== SM with a 25:1 acyl chain ==

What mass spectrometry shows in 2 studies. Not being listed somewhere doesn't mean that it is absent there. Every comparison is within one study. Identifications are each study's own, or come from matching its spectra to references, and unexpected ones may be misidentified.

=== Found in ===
  epididymal adipose tissue (Mus musculus) | 1 study
  cerebral cortex (Mus musculus) | 1 study
  liver (Mus musculus) | 1 study
  skeletal muscle (Mus musculus) | 1 study

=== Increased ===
  cerebral cortex of male C57BL/6J mice; aged (112 weeks) vs young (8 weeks): 3.5× (n=5)